## IFIH1 (Interferon induced with helicase C domain 1) in Sus scrofa

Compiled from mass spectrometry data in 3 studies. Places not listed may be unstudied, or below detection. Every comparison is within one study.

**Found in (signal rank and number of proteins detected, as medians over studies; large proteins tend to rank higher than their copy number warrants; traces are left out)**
proximal colon — rank 2000 of 3500 (1 study)
duodenum — rank 2200 of 3500 (1 study)
lung — rank 3700 of 6100 (1 study)

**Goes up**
born to hyperglycemic mothers vs born to normoglycemic mothers — liver of 3-day-old wild-type piglets — 1.9x (n=9)